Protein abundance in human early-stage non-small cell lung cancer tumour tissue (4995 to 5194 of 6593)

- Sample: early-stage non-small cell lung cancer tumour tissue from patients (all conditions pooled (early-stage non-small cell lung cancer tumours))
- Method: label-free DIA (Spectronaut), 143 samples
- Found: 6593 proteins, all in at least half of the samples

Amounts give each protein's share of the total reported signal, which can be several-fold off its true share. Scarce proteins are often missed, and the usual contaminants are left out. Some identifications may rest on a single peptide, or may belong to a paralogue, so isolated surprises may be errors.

- ITSN1 | 6.4 ppm, detected in 141 of 143
- RETREG2 | 6.4 ppm
- CCND2 | 6.4 ppm
- COMP | 6.4 ppm, detected in 122 of 143
- COL5A3 | 6.4 ppm, detected in 141 of 143
- TM6SF1 | 6.4 ppm
- MBNL1 | 6.4 ppm, detected in 142 of 143
- TAF6 | 6.4 ppm, detected in 142 of 143
- RABEP2 | 6.4 ppm
- ALDH1A2 | 6.4 ppm
- DHRS3 | 6.4 ppm, detected in 142 of 143
- DNAAF2 | 6.4 ppm
- CD151 | 6.4 ppm, detected in 142 of 143
- PEA15 | 6.4 ppm, detected in 141 of 143
- FNBP1 | 6.4 ppm
- SLC41A3 | 6.4 ppm
- SDR16C5 | 6.4 ppm, detected in 142 of 143
- GALNT12 | 6.4 ppm, detected in 138 of 143
- ZCCHC3 | 6.4 ppm
- IGKV1D-13 | 6.4 ppm, detected in 136 of 143
- SBNO1 | 6.4 ppm, detected in 140 of 143
- TMEM70 | 6.4 ppm, detected in 142 of 143
- SPG11 | 6.4 ppm
- HGH1 | 6.4 ppm, detected in 141 of 143
- PLEKHF1 | 6.4 ppm
- GOLGA1 | 6.4 ppm, detected in 142 of 143
- BECN1 | 6.4 ppm, detected in 142 of 143
- RAB29 | 6.4 ppm
- DIDO1 | 6.4 ppm, detected in 142 of 143
- CNOT7 | 6.3 ppm, detected in 142 of 143
- ELF1 | 6.3 ppm
- SORT1 | 6.3 ppm
- MRPS7 | 6.3 ppm, detected in 141 of 143
- LIN9 | 6.3 ppm, detected in 139 of 143
- NAB2 | 6.3 ppm, detected in 140 of 143
- BET1 | 6.3 ppm
- ST3GAL5 | 6.3 ppm
- GEMIN5 | 6.3 ppm, detected in 142 of 143
- MAP2K3 | 6.3 ppm, detected in 141 of 143
- C2orf69 | 6.3 ppm, detected in 142 of 143
- C1QTNF3 | 6.3 ppm, detected in 127 of 143
- TXLNA | 6.3 ppm
- P3H3 | 6.3 ppm, detected in 140 of 143
- LILRB4 | 6.3 ppm
- TSC22D2 | 6.3 ppm, detected in 136 of 143
- BNIP3/BNIP3L | 6.3 ppm, detected in 138 of 143
- MRGPRF | 6.3 ppm, detected in 138 of 143
- HYI | 6.3 ppm
- MORC2 | 6.3 ppm, detected in 141 of 143
- FCN1 | 6.3 ppm, detected in 142 of 143
- SLC44A2 | 6.3 ppm
- PLEKHA5 | 6.3 ppm, detected in 142 of 143
- TAX1BP1 | 6.3 ppm, detected in 139 of 143
- MLF2 | 6.3 ppm, detected in 141 of 143
- ANKRD13A | 6.2 ppm
- ERCC2 | 6.2 ppm, detected in 141 of 143
- CEACAM1 | 6.2 ppm, detected in 140 of 143
- CELF1 | 6.2 ppm
- IGHV2-26 | 6.2 ppm
- RACGAP1 | 6.2 ppm
- PPFIA1 | 6.2 ppm
- CARD19 | 6.2 ppm, detected in 139 of 143
- CTBS | 6.2 ppm
- FAM114A2 | 6.2 ppm
- WIPF2 | 6.2 ppm
- MTUS1 | 6.2 ppm
- SLC4A2 | 6.2 ppm, detected in 141 of 143
- HSPA13 | 6.2 ppm, detected in 140 of 143
- NOVA1 | 6.2 ppm, detected in 141 of 143
- GLCE | 6.2 ppm, detected in 142 of 143
- CDCP1 | 6.2 ppm
- PRKACA | 6.2 ppm
- SEC14L4 | 6.2 ppm, detected in 142 of 143
- POLD1 | 6.2 ppm, detected in 142 of 143
- NMES1 | 6.2 ppm
- OMD | 6.2 ppm, detected in 140 of 143
- CBX8 | 6.2 ppm
- ACAP1 | 6.2 ppm, detected in 140 of 143
- SLC17A5 | 6.2 ppm, detected in 141 of 143
- MED15 | 6.1 ppm
- INTS14 | 6.1 ppm, detected in 142 of 143
- CD3G | 6.1 ppm
- TATDN3 | 6.1 ppm, detected in 137 of 143
- NUDT4 | 6.1 ppm, detected in 142 of 143
- MTMR6 | 6.1 ppm
- TBC1D10B | 6.1 ppm
- ACSM3 | 6.1 ppm
- IGHV1-69D | 6.1 ppm, detected in 142 of 143
- LIAT1 | 6.1 ppm
- CDC123 | 6.1 ppm
- RFC1 | 6.1 ppm
- SPOUT1 | 6.1 ppm
- CLSTN1 | 6.1 ppm
- UCKL1 | 6.1 ppm
- ARFGEF2 | 6.1 ppm
- KAT7 | 6.1 ppm
- HSPA6 | 6.1 ppm, detected in 142 of 143
- PTK2B | 6.1 ppm, detected in 140 of 143
- APTX | 6.1 ppm, detected in 138 of 143
- RAB28 | 6.1 ppm, detected in 141 of 143
- GTF2H4 | 6.1 ppm, detected in 140 of 143
- TSSC4 | 6.1 ppm, detected in 142 of 143
- FOLR2 | 6.1 ppm
- GRK6 | 6.1 ppm
- PM20D2 | 6.1 ppm, detected in 141 of 143
- SNX7 | 6.1 ppm
- IPCEF1 | 6 ppm, detected in 142 of 143
- MED14 | 6 ppm
- QTRT1 | 6 ppm
- UBE2O | 6 ppm, detected in 141 of 143
- VPS41 | 6 ppm
- INTS10 | 6 ppm, detected in 142 of 143
- CYP24A1 | 6 ppm, detected in 140 of 143
- CTU2 | 6 ppm, detected in 142 of 143
- TOR1A | 6 ppm
- SH2D4A | 6 ppm, detected in 142 of 143
- CHIT1 | 6 ppm, detected in 134 of 143
- PLRG1 | 6 ppm
- KIF22 | 6 ppm, detected in 142 of 143
- TRIM33 | 6 ppm
- CPZ | 6 ppm
- MBOAT2 | 6 ppm, detected in 140 of 143
- COCH | 6 ppm, detected in 137 of 143
- LYSMD2 | 6 ppm
- INPP5K | 6 ppm
- IGHV1-3 | 5.9 ppm, detected in 129 of 143
- CLEC2B | 5.9 ppm, detected in 142 of 143
- RGS3 | 5.9 ppm, detected in 140 of 143
- FUNDC1 | 5.9 ppm, detected in 138 of 143
- DIP2B | 5.9 ppm, detected in 142 of 143
- CDCA8 | 5.9 ppm
- HOOK1 | 5.9 ppm
- UBQLN4 | 5.9 ppm, detected in 136 of 143
- CGN | 5.9 ppm
- PAK4 | 5.9 ppm, detected in 141 of 143
- SLC25A17 | 5.9 ppm, detected in 142 of 143
- FABP7 | 5.9 ppm
- CLC | 5.9 ppm, detected in 142 of 143
- CT45A1/CT45A10/CT45A2/… | 5.9 ppm, detected in 142 of 143
- MMP19 | 5.9 ppm
- RAB5B | 5.9 ppm, detected in 140 of 143
- MMTAG2 | 5.9 ppm, detected in 140 of 143
- MT-CYB | 5.9 ppm, detected in 135 of 143
- F11 | 5.9 ppm
- MAK16 | 5.9 ppm
- RAP1GAP2 | 5.9 ppm, detected in 141 of 143
- MCEMP1 | 5.9 ppm, detected in 142 of 143
- BCL3 | 5.8 ppm, detected in 140 of 143
- IREB2 | 5.8 ppm
- XYLB | 5.8 ppm
- RHBDF2 | 5.8 ppm, detected in 142 of 143
- ZWILCH | 5.8 ppm
- CSTF2T | 5.8 ppm
- IGLV9-49 | 5.8 ppm, detected in 141 of 143
- N4BP1 | 5.8 ppm
- PPP1R3G | 5.8 ppm, detected in 141 of 143
- RBM4 | 5.8 ppm, detected in 129 of 143
- RAD50 | 5.8 ppm, detected in 139 of 143
- USE1 | 5.8 ppm
- PRP4K | 5.8 ppm, detected in 140 of 143
- DCAF11 | 5.8 ppm, detected in 141 of 143
- OPTN | 5.8 ppm, detected in 140 of 143
- NFATC2IP | 5.8 ppm, detected in 138 of 143
- ATP9A | 5.7 ppm
- CNST | 5.7 ppm, detected in 135 of 143
- RPL7L1 | 5.7 ppm, detected in 141 of 143
- BTF3 | 5.7 ppm
- MET | 5.7 ppm, detected in 141 of 143
- SOS1 | 5.7 ppm
- WDR36 | 5.7 ppm, detected in 140 of 143
- TUBGCP2 | 5.7 ppm, detected in 142 of 143
- PIGU | 5.7 ppm, detected in 142 of 143
- TRMT61A | 5.7 ppm
- ITGB6 | 5.7 ppm, detected in 142 of 143
- NMRAL1 | 5.7 ppm
- FRG1 | 5.7 ppm, detected in 142 of 143
- PALM3 | 5.7 ppm, detected in 140 of 143
- NRP1 | 5.7 ppm, detected in 142 of 143
- LARS2 | 5.7 ppm
- SULF1 | 5.7 ppm
- PEG10 | 5.7 ppm
- NTS | 5.7 ppm, detected in 141 of 143
- IAH1 | 5.7 ppm, detected in 131 of 143
- GPALPP1 | 5.7 ppm, detected in 142 of 143
- TNIP1 | 5.7 ppm
- ARHGAP35 | 5.7 ppm, detected in 141 of 143
- HMCN1 | 5.7 ppm, detected in 142 of 143
- GLTPD2 | 5.7 ppm
- ST6GALNAC1 | 5.7 ppm
- NHEJ1 | 5.7 ppm, detected in 142 of 143
- MCM3AP | 5.7 ppm
- DIMT1 | 5.7 ppm
- ZBED6/ZC3H11A | 5.7 ppm
- CASZ1 | 5.7 ppm, detected in 140 of 143
- ARL8B | 5.7 ppm, detected in 139 of 143
- NOC3L | 5.6 ppm
- TSC22D4 | 5.6 ppm
- INPP1 | 5.6 ppm
- AKT1S1 | 5.6 ppm, detected in 137 of 143
- CADPS2 | 5.6 ppm, detected in 142 of 143